**Small molecules in pier seawater near Imperial Beach, San Diego (dissolved organic matter, positive-mode LC-MS/MS)**

Seawater was collected from a pier near Imperial Beach and San Diego, a coastline that receives flows from the sewage-impacted Tijuana River. Dissolved organic matter was concentrated by PPL solid-phase extraction and analysed by untargeted LC-MS/MS in positive mode. The work was part of a study of how compounds move from the ocean into coastal air. Compounds were named by matching fragment spectra to reference libraries, so identities are tentative.

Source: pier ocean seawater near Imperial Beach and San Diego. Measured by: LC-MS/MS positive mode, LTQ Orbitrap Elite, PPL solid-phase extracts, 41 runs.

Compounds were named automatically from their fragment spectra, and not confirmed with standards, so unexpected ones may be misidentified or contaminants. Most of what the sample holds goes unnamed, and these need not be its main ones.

| Metabolite | Runs found in |
| --- | --- |
| Domoic acid | 32/41 |
| Loliolide | 13/41 |
| Phenylalanine | 10/41 |
| Bezafibrate | 8/41 |
| Gabapentin | 7/41 |
| Dihydroactinidiolide | 5/41 |
| Losartan carboxylic acid | 5/41 |
| Methyl 3alpha-hydroxy-12-oxocholan-24-oate | 4/41 |
| 4-Acetamidoantipyrine | 3/41 |
| Palythine | 3/41 |

Two groups of compounds stand out: marine natural products such as domoic acid (the toxin of Pseudo-nitzschia diatoms), the mycosporine-like amino acid palythine and the carotenoid breakdown products loliolide and dihydroactinidiolide, and human drug residues typical of sewage such as gabapentin, bezafibrate, losartan carboxylic acid and 4-acetamidoantipyrine, a metabolite of metamizole. The drug residues point to wastewater reaching this stretch of coast.